# Os05g0565000 (60S ribosomal protein L18a) in Oryza sativa

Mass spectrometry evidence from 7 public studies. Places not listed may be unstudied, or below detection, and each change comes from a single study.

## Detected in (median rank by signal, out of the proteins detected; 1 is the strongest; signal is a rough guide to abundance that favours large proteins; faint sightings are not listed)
* seed [rank 87 of 6000 (1 study)]
* seedling [rank 320 of 4200 (1 study)]
* leaf [rank 870 of 7700 (4 studies, 200 to 6600)]
* cultured cells [rank 620 of 1900 (1 study)]
* shoot (Oryza sativa with Rhizoctonia solani) [rank 1400 of 4300 (1 study)]
* shoot [rank 1500 of 4300 (1 study)]

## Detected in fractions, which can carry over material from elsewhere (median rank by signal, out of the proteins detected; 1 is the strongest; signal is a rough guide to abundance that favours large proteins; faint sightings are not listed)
* shoot, extracellular vesicles [rank 520 of 3900 (1 study)]
* shoot, extracellular vesicles (Oryza sativa with Rhizoctonia solani) [rank 550 of 3300 (1 study)]

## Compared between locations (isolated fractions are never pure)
* seed vs leaf, in Oryza sativa: 3.7-fold higher (n=3)